# Cricetulus griseus Translationally-controlled tumor protein (I79_006528)

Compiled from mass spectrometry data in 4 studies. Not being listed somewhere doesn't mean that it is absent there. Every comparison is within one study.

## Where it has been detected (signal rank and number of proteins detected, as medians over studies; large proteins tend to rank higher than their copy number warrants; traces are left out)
CHO-K1 cells; no. 750 of 4400 (3 studies, 540 to 870)
CHO-K1GS cells; no. 1200 of 4700 (1 study)

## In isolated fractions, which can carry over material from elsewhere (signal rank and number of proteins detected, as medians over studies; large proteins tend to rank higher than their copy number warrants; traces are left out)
CHO cells, subcellular fractions pooled; no. 690 of 4600 (1 study)